## Circulating metabolites in adults with chronic kidney disease taking Arabic gum or placebo

Adults with stable chronic kidney disease, stages III to V and not on dialysis, took either 40 g of Arabic gum daily or a placebo of matching appearance and taste, and their blood was profiled by untargeted liquid chromatography–mass spectrometry. Arabic gum, also called gum acacia, is the dried exudate of Acacia trees. It is a soluble fibre that escapes digestion and is fermented by colonic bacteria, and some patients in the Middle East and Africa take it as a complementary remedy for kidney disease.

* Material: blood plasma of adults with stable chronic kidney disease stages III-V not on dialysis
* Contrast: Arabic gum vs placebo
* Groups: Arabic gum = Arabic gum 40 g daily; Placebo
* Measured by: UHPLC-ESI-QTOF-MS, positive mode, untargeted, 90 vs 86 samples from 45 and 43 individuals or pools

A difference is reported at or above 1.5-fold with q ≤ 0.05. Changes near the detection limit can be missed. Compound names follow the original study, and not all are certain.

Of 96 compounds compared, none was higher and 2 lower in “Arabic gum” than in “Placebo”.

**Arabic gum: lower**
Sphingosine: 4.1×, 81/90 agree; Sphinganine: 2.2×, 76/90 agree.

Sphingosine and sphinganine, both lower with Arabic gum, are sphingoid bases. Sphinganine is an intermediate of de novo sphingolipid synthesis, and sphingosine is released when ceramides are broken down. Each person's sample appears to have been run about twice, so the replicates are repeat measurements of 45 and 43 individuals rather than independent samples. Identities in an untargeted positive-ion screen are annotations by mass and fragmentation, and the blood fraction is recorded as plasma in one place and serum in another.